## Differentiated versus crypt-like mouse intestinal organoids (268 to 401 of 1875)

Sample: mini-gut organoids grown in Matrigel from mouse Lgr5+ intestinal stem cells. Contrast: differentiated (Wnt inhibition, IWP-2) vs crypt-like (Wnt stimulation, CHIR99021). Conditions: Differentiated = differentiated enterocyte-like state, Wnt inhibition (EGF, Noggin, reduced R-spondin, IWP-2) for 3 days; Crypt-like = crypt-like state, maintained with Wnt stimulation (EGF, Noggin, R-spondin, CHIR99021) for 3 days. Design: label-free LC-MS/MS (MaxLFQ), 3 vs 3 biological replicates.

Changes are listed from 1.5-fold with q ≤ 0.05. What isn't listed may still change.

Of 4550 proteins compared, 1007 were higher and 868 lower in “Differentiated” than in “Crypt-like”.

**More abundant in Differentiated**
{"gene": "Ces2e", "accession": "Q8BK48", "protein_name": "Pyrethroid hydrolase Ces2e", "fold": "11x", "consistent_replicates": "3/3"}
{"gene": "Mttp", "accession": "O08601", "protein_name": "Microsomal triglyceride transfer protein large subunit", "fold": "11x", "consistent_replicates": "3/3"}
{"gene": "Hacl1", "accession": "Q9QXE0", "protein_name": "2-hydroxyacyl-CoA lyase 1", "fold": "10x", "consistent_replicates": "3/3"}
{"gene": "Pipox", "accession": "Q9D826", "protein_name": "Peroxisomal sarcosine oxidase", "fold": "10x", "consistent_replicates": "3/3"}
{"gene": "Rgn", "accession": "Q64374", "protein_name": "Regucalcin", "fold": "10x", "consistent_replicates": "3/3"}
{"gene": "Naprt", "accession": "Q8CC86", "protein_name": "Nicotinate phosphoribosyltransferase", "fold": "9.8x", "consistent_replicates": "3/3"}
{"gene": "Sdcbp2", "accession": "Q99JZ0", "protein_name": "Syntenin-2", "fold": "9.8x", "consistent_replicates": "3/3"}
{"gene": "Thnsl2", "accession": "Q80W22", "protein_name": "Threonine synthase-like 2", "fold": "9.7x", "consistent_replicates": "3/3"}
{"gene": "Aadac", "accession": "Q99PG0", "protein_name": "Arylacetamide deacetylase", "fold": "9.7x", "consistent_replicates": "3/3"}
{"gene": "Otc", "accession": "P11725", "protein_name": "Ornithine transcarbamylase, mitochondrial", "fold": "9.7x", "consistent_replicates": "3/3"}
{"gene": "Klk1", "accession": "P15947", "protein_name": "Kallikrein-1", "fold": "9.6x", "consistent_replicates": "3/3"}
{"gene": "Sult1c2", "accession": "Q9D939", "protein_name": "Sulfotransferase 1C2", "fold": "9.4x", "consistent_replicates": "3/3"}
{"gene": "Acad11", "accession": "Q80XL6", "protein_name": "Acyl-CoA dehydrogenase family member 11", "fold": "9.4x", "consistent_replicates": "3/3"}
{"gene": "Dop1b", "accession": "Q3UHQ6", "protein_name": "Protein DOP1B", "fold": "9.4x", "consistent_replicates": "3/3"}
{"gene": "Smpdl3a", "accession": "P70158", "protein_name": "Cyclic GMP-AMP phosphodiesterase SMPDL3A", "fold": "9.4x", "consistent_replicates": "3/3"}
{"gene": "R3hcc1/Cyp2w1", "accession": "Q8BSI6", "protein_name": "R3H and coiled-coil domain-containing protein 1", "fold": "9.1x", "consistent_replicates": "3/3"}
{"gene": "Fmo4", "accession": "Q8VHG0", "protein_name": "Dimethylaniline monooxygenase [N-oxide-forming] 4", "fold": "9x", "consistent_replicates": "3/3"}
{"gene": "Pdk2", "accession": "Q9JK42", "protein_name": "[Pyruvate dehydrogenase (acetyl-transferring)] kinase isozyme 2, mitochondrial", "fold": "8.9x", "consistent_replicates": "3/3"}
{"gene": "Pm20d1", "accession": "Q8C165", "protein_name": "N-fatty-acyl-amino acid synthase/hydrolase PM20D1", "fold": "8.7x", "consistent_replicates": "3/3"}
{"gene": "Gramd2b", "accession": "Q6PEM6", "protein_name": "GRAM domain-containing protein 2B", "fold": "8.7x", "consistent_replicates": "3/3"}
{"gene": "Ces2c", "accession": "Q91WG0", "protein_name": "Acylcarnitine hydrolase", "fold": "8.6x", "consistent_replicates": "3/3"}
{"gene": "Ugt2a3", "accession": "Q8BWQ1", "protein_name": "UDP-glucuronosyltransferase 2A3", "fold": "8.4x", "consistent_replicates": "3/3"}
{"gene": "Ccl25", "accession": "O35903", "protein_name": "C-C motif chemokine 25", "fold": "8.2x", "consistent_replicates": "3/3"}
{"gene": "Mogat2", "accession": "Q80W94", "protein_name": "2-acylglycerol O-acyltransferase 2", "fold": "8.1x", "consistent_replicates": "3/3"}
{"gene": "Cyp2s1", "accession": "Q9DBX6", "protein_name": "Cytochrome P450 2S1", "fold": "8.1x", "consistent_replicates": "3/3"}
{"gene": "Cds1", "accession": "P98191", "protein_name": "Phosphatidate cytidylyltransferase 1", "fold": "8.1x", "consistent_replicates": "3/3"}
{"gene": "Cyp2c29", "accession": "Q64458", "protein_name": "Cytochrome P450 2C29", "fold": "8x", "consistent_replicates": "3/3"}
{"gene": "Retsat", "accession": "Q64FW2", "protein_name": "All-trans-retinol 13,14-reductase", "fold": "7.9x", "consistent_replicates": "3/3"}
{"gene": "Cbr3", "accession": "Q8K354", "protein_name": "Carbonyl reductase [NADPH] 3", "fold": "7.9x", "consistent_replicates": "3/3"}
{"gene": "Hmgcs2", "accession": "P54869", "protein_name": "Hydroxymethylglutaryl-CoA synthase, mitochondrial", "fold": "7.8x", "consistent_replicates": "3/3"}
{"gene": "Bpnt1", "accession": "Q9Z0S1", "protein_name": "3'(2'),5'-bisphosphate nucleotidase 1", "fold": "7.8x", "consistent_replicates": "3/3"}
{"gene": "Cdhr2", "accession": "E9Q7P9", "protein_name": "Cadherin-related family member 2", "fold": "7.6x", "consistent_replicates": "3/3"}
{"gene": "Gstm1", "accession": "P10649", "protein_name": "Glutathione S-transferase Mu 1", "fold": "7.5x", "consistent_replicates": "3/3"}
{"gene": "Ndrg1", "accession": "Q62433", "protein_name": "Protein NDRG1", "fold": "7.5x", "consistent_replicates": "3/3"}
{"gene": "Gpx1", "accession": "P11352", "protein_name": "Glutathione peroxidase 1", "fold": "7.4x", "consistent_replicates": "3/3"}
{"gene": "A1cf", "accession": "Q5YD48", "protein_name": "APOBEC1 complementation factor", "fold": "7.2x", "consistent_replicates": "3/3"}
{"gene": "Sephs2", "accession": "P97364", "protein_name": "Selenide, water dikinase 2", "fold": "7.1x", "consistent_replicates": "3/3"}
{"gene": "Hkdc1", "accession": "Q91W97", "protein_name": "Hexokinase HKDC1", "fold": "7x", "consistent_replicates": "3/3"}
{"gene": "Fahd1", "accession": "Q8R0F8", "protein_name": "Oxaloacetate tautomerase FAHD1, mitochondrial", "fold": "7x", "consistent_replicates": "3/3"}
{"gene": "Cyp2j6", "accession": "O54750", "protein_name": "Cytochrome P450 2J6", "fold": "6.9x", "consistent_replicates": "3/3"}
{"gene": "Gpd1", "accession": "P13707", "protein_name": "Glycerol-3-phosphate dehydrogenase [NAD(+)], cytoplasmic", "fold": "6.9x", "consistent_replicates": "3/3"}
{"gene": "Nmi", "accession": "O35309", "protein_name": "N-myc-interactor", "fold": "6.8x", "consistent_replicates": "3/3"}
{"gene": "Sult2b1", "accession": "O35400", "protein_name": "Sulfotransferase 2B1", "fold": "6.8x", "consistent_replicates": "3/3"}
{"gene": "Myo1a", "accession": "O88329", "protein_name": "Unconventional myosin-Ia", "fold": "6.8x", "consistent_replicates": "3/3"}
{"gene": "Clca4a", "accession": "Q6Q473", "protein_name": "Calcium-activated chloride channel regulator 4A", "fold": "6.8x", "consistent_replicates": "3/3"}
{"gene": "Sec14l2", "accession": "Q99J08", "protein_name": "SEC14-like protein 2", "fold": "6.7x", "consistent_replicates": "3/3"}
{"gene": "Pik3c3", "accession": "Q6PF93", "protein_name": "Phosphatidylinositol 3-kinase catalytic subunit type 3", "fold": "6.7x", "consistent_replicates": "3/3"}
{"gene": "Mov10", "accession": "P23249", "protein_name": "Putative helicase MOV-10", "fold": "6.7x", "consistent_replicates": "3/3"}
{"gene": "Rab17", "accession": "P35292", "protein_name": "Ras-related protein Rab-17", "fold": "6.6x", "consistent_replicates": "3/3"}
{"gene": "Anxa13", "accession": "Q99JG3", "protein_name": "Annexin A13", "fold": "6.6x", "consistent_replicates": "3/3"}
{"gene": "Pklr", "accession": "P53657", "protein_name": "Pyruvate kinase PKLR", "fold": "6.5x", "consistent_replicates": "3/3"}
{"gene": "Fbln1", "accession": "Q08879", "protein_name": "Fibulin-1", "fold": "6.4x", "consistent_replicates": "3/3"}
{"gene": "Cdhr5", "accession": "Q8VHF2", "protein_name": "Cadherin-related family member 5", "fold": "6.4x", "consistent_replicates": "3/3"}
{"gene": "Muc13", "accession": "P19467", "protein_name": "Mucin-13", "fold": "6.3x", "consistent_replicates": "3/3"}
{"gene": "Zzef1", "accession": "Q5SSH7", "protein_name": "Zinc finger ZZ-type and EF-hand domain-containing protein 1", "fold": "6.3x", "consistent_replicates": "3/3"}
{"gene": "Mospd1", "accession": "Q8VEL0", "protein_name": "Motile sperm domain-containing protein 1", "fold": "6.3x", "consistent_replicates": "3/3"}
{"gene": "Hnf4g", "accession": "Q9WUU6", "protein_name": "Hepatocyte nuclear factor 4-gamma", "fold": "6.2x", "consistent_replicates": "3/3"}
{"gene": "Nqo2", "accession": "Q9JI75", "protein_name": "Ribosyldihydronicotinamide dehydrogenase [quinone]", "fold": "6.2x", "consistent_replicates": "3/3"}
{"gene": "Entpd5", "accession": "Q9WUZ9", "protein_name": "Ectonucleoside triphosphate diphosphohydrolase 5", "fold": "6.1x", "consistent_replicates": "3/3"}
{"gene": "Gpt", "accession": "Q8QZR5", "protein_name": "Alanine aminotransferase 1", "fold": "6x", "consistent_replicates": "3/3"}
{"gene": "Casp1", "accession": "P29452", "protein_name": "Caspase-1", "fold": "6x", "consistent_replicates": "3/3"}
{"gene": "Chga", "accession": "P26339", "protein_name": "Chromogranin-A", "fold": "5.9x", "consistent_replicates": "3/3"}
{"gene": "Dnm1", "accession": "P39053", "protein_name": "Dynamin-1", "fold": "5.9x", "consistent_replicates": "3/3"}
{"gene": "Tmem236", "accession": "A2ARJ3", "protein_name": "Transmembrane protein 236", "fold": "5.9x", "consistent_replicates": "3/3"}
{"gene": "Upp1", "accession": "P52624", "protein_name": "Uridine phosphorylase 1", "fold": "5.8x", "consistent_replicates": "3/3"}
{"gene": "Cryl1", "accession": "Q99KP3", "protein_name": "Lambda-crystallin homolog", "fold": "5.8x", "consistent_replicates": "3/3"}
{"gene": "Lmtk2", "accession": "Q3TYD6", "protein_name": "Serine/threonine-protein kinase LMTK2", "fold": "5.7x", "consistent_replicates": "3/3"}

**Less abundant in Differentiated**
{"symbol": "Wdr43", "accession": "Q6ZQL4", "description": "WD repeat-containing protein 43", "fold": "4.1x", "consistent_replicates": "3/3"}
{"symbol": "Ehmt1", "accession": "Q5DW34", "description": "Histone-lysine N-methyltransferase EHMT1", "fold": "4x", "consistent_replicates": "3/3"}
{"symbol": "Pkp1", "accession": "P97350", "description": "Plakophilin-1", "fold": "4x", "consistent_replicates": "3/3"}
{"symbol": "Mphosph10", "accession": "Q810V0", "description": "U3 small nucleolar ribonucleoprotein protein MPP10", "fold": "4x", "consistent_replicates": "3/3"}
{"symbol": "Grpel2", "accession": "O88396", "description": "GrpE protein homolog 2, mitochondrial", "fold": "4x", "consistent_replicates": "3/3"}
{"symbol": "Ngdn", "accession": "Q9DB96", "description": "Neuroguidin", "fold": "4x", "consistent_replicates": "3/3"}
{"symbol": "Ccdc86", "accession": "Q9JJ89", "description": "Coiled-coil domain-containing protein 86", "fold": "4x", "consistent_replicates": "3/3"}
{"symbol": "Gnl3", "accession": "Q8CI11", "description": "Guanine nucleotide-binding protein-like 3", "fold": "4x", "consistent_replicates": "3/3"}
{"symbol": "Aldh4a1", "accession": "Q8CHT0", "description": "Delta-1-pyrroline-5-carboxylate dehydrogenase, mitochondrial", "fold": "4x", "consistent_replicates": "3/3"}
{"symbol": "Ddx27", "accession": "Q921N6", "description": "Probable ATP-dependent RNA helicase DDX27", "fold": "4x", "consistent_replicates": "3/3"}
{"symbol": "Tyms", "accession": "P07607", "description": "Thymidylate synthase", "fold": "4x", "consistent_replicates": "3/3"}
{"symbol": "Rbm34", "accession": "Q8C5L7", "description": "RNA-binding protein 34", "fold": "3.9x", "consistent_replicates": "3/3"}
{"symbol": "Nop16", "accession": "Q9CPT5", "description": "Nucleolar protein 16", "fold": "3.9x", "consistent_replicates": "3/3"}
{"symbol": "Hat1", "accession": "Q8BY71", "description": "Histone acetyltransferase type B catalytic subunit", "fold": "3.9x", "consistent_replicates": "3/3"}
{"symbol": "Spats2", "accession": "Q8K1N4", "description": "Spermatogenesis-associated serine-rich protein 2", "fold": "3.9x", "consistent_replicates": "3/3"}
{"symbol": "Adnp", "accession": "Q9Z103", "description": "Activity-dependent neuroprotector homeobox protein", "fold": "3.9x", "consistent_replicates": "3/3"}
{"symbol": "Kpna2", "accession": "P52293", "description": "Importin subunit alpha-1", "fold": "3.9x", "consistent_replicates": "3/3"}
{"symbol": "Paics", "accession": "Q9DCL9", "description": "Bifunctional phosphoribosylaminoimidazole carboxylase/phosphoribosylaminoimidazole succinocarboxamide synthetase", "fold": "3.9x", "consistent_replicates": "3/3"}
{"symbol": "Mthfd2", "accession": "P18155", "description": "Bifunctional methylenetetrahydrofolate dehydrogenase/cyclohydrolase, mitochondrial", "fold": "3.8x", "consistent_replicates": "3/3"}
{"symbol": "Cebpz", "accession": "P53569", "description": "CCAAT/enhancer-binding protein zeta", "fold": "3.8x", "consistent_replicates": "3/3"}
{"symbol": "Ddx20", "accession": "Q9JJY4", "description": "Probable ATP-dependent RNA helicase DDX20", "fold": "3.8x", "consistent_replicates": "3/3"}
{"symbol": "Wdr3", "accession": "Q8BHB4", "description": "WD repeat-containing protein 3", "fold": "3.8x", "consistent_replicates": "3/3"}
{"symbol": "App", "accession": "P12023", "description": "Amyloid-beta precursor protein", "fold": "3.8x", "consistent_replicates": "3/3"}
{"symbol": "Nifk", "accession": "Q91VE6", "description": "MKI67 FHA domain-interacting nucleolar phosphoprotein", "fold": "3.7x", "consistent_replicates": "3/3"}
{"symbol": "Fads1", "accession": "Q920L1", "description": "Acyl-CoA (8-3)-desaturase", "fold": "3.7x", "consistent_replicates": "3/3"}
{"symbol": "Myo1b", "accession": "P46735", "description": "Unconventional myosin-Ib", "fold": "3.7x", "consistent_replicates": "3/3"}
{"symbol": "Ddx50", "accession": "Q99MJ9", "description": "ATP-dependent RNA helicase DDX50", "fold": "3.7x", "consistent_replicates": "3/3"}
{"symbol": "Atxn10", "accession": "P28658", "description": "Ataxin-10", "fold": "3.6x", "consistent_replicates": "3/3"}
{"symbol": "Kif4", "accession": "P33174", "description": "Chromosome-associated kinesin KIF4", "fold": "3.6x", "consistent_replicates": "3/3"}
{"symbol": "Noc3l", "accession": "Q8VI84", "description": "Nucleolar complex protein 3 homolog", "fold": "3.6x", "consistent_replicates": "3/3"}
{"symbol": "Rcl1", "accession": "Q9JJT0", "description": "RNA 3'-terminal phosphate cyclase-like protein", "fold": "3.6x", "consistent_replicates": "3/3"}
{"symbol": "Serinc3", "accession": "Q9QZI9", "description": "Serine incorporator 3", "fold": "3.6x", "consistent_replicates": "3/3"}
{"symbol": "Pdlim7", "accession": "Q3TJD7", "description": "PDZ and LIM domain protein 7", "fold": "3.6x", "consistent_replicates": "3/3"}
{"symbol": "Wiz", "accession": "O88286", "description": "Protein Wiz", "fold": "3.6x", "consistent_replicates": "3/3"}
{"symbol": "Clu", "accession": "Q06890", "description": "Clusterin", "fold": "3.6x", "consistent_replicates": "3/3"}
{"symbol": "Ctsl", "accession": "P06797", "description": "Procathepsin L", "fold": "3.6x", "consistent_replicates": "3/3"}
{"symbol": "Dnmt1", "accession": "P13864", "description": "DNA (cytosine-5)-methyltransferase 1", "fold": "3.6x", "consistent_replicates": "3/3"}
{"symbol": "Pcna", "accession": "P17918", "description": "Proliferating cell nuclear antigen", "fold": "3.6x", "consistent_replicates": "3/3"}
{"symbol": "Dnaaf5", "accession": "B9EJR8", "description": "Dynein axonemal assembly factor 5", "fold": "3.5x", "consistent_replicates": "3/3"}
{"symbol": "Prim1", "accession": "P20664", "description": "DNA primase small subunit", "fold": "3.5x", "consistent_replicates": "3/3"}
{"symbol": "Sun2", "accession": "Q8BJS4", "description": "SUN domain-containing protein 2", "fold": "3.5x", "consistent_replicates": "3/3"}
{"symbol": "Lyar", "accession": "Q08288", "description": "Cell growth-regulating nucleolar protein", "fold": "3.5x", "consistent_replicates": "3/3"}
{"symbol": "Anapc7", "accession": "Q9WVM3", "description": "Anaphase-promoting complex subunit 7", "fold": "3.5x", "consistent_replicates": "3/3"}
{"symbol": "Polr1b", "accession": "P70700", "description": "DNA-directed RNA polymerase I subunit RPA2", "fold": "3.5x", "consistent_replicates": "3/3"}
{"symbol": "Csrp1", "accession": "P97315", "description": "Cysteine and glycine-rich protein 1", "fold": "3.4x", "consistent_replicates": "3/3"}
{"symbol": "Flna", "accession": "Q8BTM8", "description": "Filamin-A", "fold": "3.4x", "consistent_replicates": "3/3"}
{"symbol": "Smarcad1", "accession": "Q04692", "description": "SWI/SNF-related matrix-associated actin-dependent regulator of chromatin subfamily A containing DEAD/H box 1", "fold": "3.4x", "consistent_replicates": "3/3"}
{"symbol": "Elf3", "accession": "Q3UPW2", "description": "ETS-related transcription factor Elf-3", "fold": "3.4x", "consistent_replicates": "3/3"}
{"symbol": "Dynll1", "accession": "P63168", "description": "Dynein light chain 1, cytoplasmic", "fold": "3.3x", "consistent_replicates": "3/3"}
{"symbol": "Pwp2", "accession": "Q8BU03", "description": "Periodic tryptophan protein 2 homolog", "fold": "3.3x", "consistent_replicates": "3/3"}
{"symbol": "Pum3", "accession": "Q8BKS9", "description": "Pumilio homolog 3", "fold": "3.3x", "consistent_replicates": "3/3"}
{"symbol": "Marcks", "accession": "P26645", "description": "Myristoylated alanine-rich C-kinase substrate", "fold": "3.3x", "consistent_replicates": "3/3"}
{"symbol": "Pold3", "accession": "Q9EQ28", "description": "DNA polymerase delta subunit 3", "fold": "3.3x", "consistent_replicates": "3/3"}
{"symbol": "Ddx21", "accession": "Q9JIK5", "description": "Nucleolar RNA helicase 2", "fold": "3.3x", "consistent_replicates": "3/3"}
{"symbol": "Vill", "accession": "Q91YD6", "description": "Villin-like protein", "fold": "3.3x", "consistent_replicates": "3/3"}
{"symbol": "Nop2", "accession": "Q922K7", "description": "28S rRNA (cytosine-C(5))-methyltransferase", "fold": "3.3x", "consistent_replicates": "3/3"}
{"symbol": "Pls3", "accession": "Q99K51", "description": "Plastin-3", "fold": "3.2x", "consistent_replicates": "3/3"}
{"symbol": "Ddx47", "accession": "Q9CWX9", "description": "Probable ATP-dependent RNA helicase DDX47", "fold": "3.2x", "consistent_replicates": "3/3"}
{"symbol": "Mybbp1a", "accession": "Q7TPV4", "description": "Myb-binding protein 1A", "fold": "3.2x", "consistent_replicates": "3/3"}
{"symbol": "Rfc5", "accession": "Q9D0F6", "description": "Replication factor C subunit 5", "fold": "3.2x", "consistent_replicates": "3/3"}
{"symbol": "Pold2", "accession": "O35654", "description": "DNA polymerase delta subunit 2", "fold": "3.1x", "consistent_replicates": "3/3"}
{"symbol": "Rsl1d1", "accession": "Q8BVY0", "description": "Ribosomal L1 domain-containing protein 1", "fold": "3.1x", "consistent_replicates": "3/3"}
{"symbol": "Ebna1bp2", "accession": "Q9D903", "description": "Probable rRNA-processing protein EBP2", "fold": "3.1x", "consistent_replicates": "3/3"}
{"symbol": "Nolc1", "accession": "E9Q5C9", "description": "Nucleolar and coiled-body phosphoprotein 1", "fold": "3.1x", "consistent_replicates": "3/3"}
{"symbol": "Cad", "accession": "B2RQC6", "description": "Multifunctional protein CAD", "fold": "3.1x", "consistent_replicates": "3/3"}
{"symbol": "Ddx54", "accession": "Q8K4L0", "description": "ATP-dependent RNA helicase DDX54", "fold": "3.1x", "consistent_replicates": "3/3"}
{"symbol": "Ddx18", "accession": "Q8K363", "description": "ATP-dependent RNA helicase DDX18", "fold": "3.1x", "consistent_replicates": "3/3"}